CALM Calmodulin, Bos taurus

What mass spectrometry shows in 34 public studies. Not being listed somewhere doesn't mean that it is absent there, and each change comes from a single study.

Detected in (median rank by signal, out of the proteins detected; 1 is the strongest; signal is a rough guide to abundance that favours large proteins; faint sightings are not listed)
* sperm: #16 of 1700 (3 studies, 10 to 45)
* testis: #31 of 4400 (1 study)
* corpus luteum: #30 of 1700 (1 study)
* endometrial epithelial cells: #51 of 1700 (1 study)
* anterior pituitary: #92 of 3800 (1 study)
* cerebral cortex: #95 of 1200 (1 study)
* soft palate epithelial cells (Bos taurus with Foot-and-mouth disease virus): #140 of 2400 (1 study)
* arcuate nucleus: #190 of 4300 (1 study)
* cumulus cells: #140 of 2100 (1 study)
* submandibular gland: #170 of 3100 (1 study)
* vitreous humor: #140 of 1200 (1 study)
* granulosa cells: #280 of 4100 (1 study)
* skeletal muscle: #110 of 580 (2 studies, 33 to 190)
* 8-12 cell embryo: #250 of 1600 (1 study)
* 4-6 cell embryo: #310 of 1600 (1 study)
* blastocyst: #370 of 2000 (1 study)
* oocytes: #240 of 700 (2 studies, 130 to 340)
* rumen epithelium: #520 of 3000 (1 study)
* embryo: #460 of 1700 (1 study)
* kidney: #1200 of 5200 (1 study)
* milk somatic cells: #730 of 1500 (1 study)
* myoblasts: #1600 of 4800 (1 study)

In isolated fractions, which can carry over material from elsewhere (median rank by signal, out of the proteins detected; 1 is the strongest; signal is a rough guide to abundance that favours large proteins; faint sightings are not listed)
* uterine fluid, extracellular vesicles: #20 of 2100 (1 study)
* retinal rod outer segment discs, soluble fraction: #17 of 140 (1 study)
* liver, membranes: #63 of 1000 (1 study)
* ovarian medulla, decellularized extracellular matrix: #100 of 2200 (1 study)
* oviduct, decellularized extracellular matrix: #110 of 2500 (1 study)
* bone, guanidine HCl extract: #67 of 620 (1 study)
* retinal rod outer segment discs, membranes: #56 of 380 (1 study)
* bone, hydroxylamine extract: #63 of 410 (1 study)
* lens cortex, soluble fraction: #89 of 710 (1 study)
* ovarian cortex, decellularized extracellular matrix: #180 of 1900 (1 study)
* rod outer segments, membranes: #220 of 2900 (1 study)
* endometrium, decellularized extracellular matrix: #190 of 1900 (1 study)
* BL20 cells, extracellular vesicles (Bos taurus with Theileria annulata): #130 of 810 (1 study)
* seminal plasma, extracellular vesicles: #270 of 1800 (1 study)
* vitreous humor, extracellular vesicles: #200 of 970 (1 study)
* heart, mitochondria: #860 of 3500 (1 study)

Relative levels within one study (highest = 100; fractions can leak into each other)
* ovarian medulla decellularized extracellular matrix 100, oviduct decellularized extracellular matrix 93, ovarian cortex decellularized extracellular matrix 48, endometrium decellularized extracellular matrix 47

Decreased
* heat inactivation after EV depletion vs no heat inactivation, in small extracellular vesicles isolated by ultracentrifugation from foetal bovine serum: 1.8× (n=3)

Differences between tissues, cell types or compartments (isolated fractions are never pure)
* outer cortex region 1 vs outer cortex region 2, in insoluble fraction of lens cortex fiber cells from bovine lenses: 1.8× higher (n=4)
* outer cortex region 1 vs outer cortex region 2, in soluble fraction of lens cortex fiber cells from bovine lenses: 1.8× higher (n=4)
* outer cortex region 2 vs inner cortex, in soluble fraction of lens cortex fiber cells from bovine lenses: 2.6× higher (n=4)
* ovarian cortex vs ovarian medulla, in Bos taurus decellularized extracellular matrix: 2.1× lower (n=10)